# Staphylococcus aureus SAUSA300_1491 (Proline dipeptidase) [A0A0H2XHB5]

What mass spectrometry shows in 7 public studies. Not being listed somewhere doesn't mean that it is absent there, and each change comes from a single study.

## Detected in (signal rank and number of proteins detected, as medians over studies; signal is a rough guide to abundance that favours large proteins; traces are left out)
cultured cells | rank 310 of 1400 (7 studies, 220 to 390)

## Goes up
cells of Staphylococcus aureus USA300 LAC grown in TSB | 16 h vs 3 h of growth | 1.8-fold (n=4)
Staphylococcus aureus JE2 (MRSA) cultures grown on agar | growth on bovine serum vs growth on BHI | 1.7-fold (n=5)

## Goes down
secreted proteins from Staphylococcus aureus USA300 LAC cultures grown in TSB | 16 h vs 3 h of growth | 5.1-fold (n=4)
Staphylococcus aureus JE2 (MRSA) cultures grown on agar | growth in milk vs growth on bovine serum | 1.9-fold (n=5)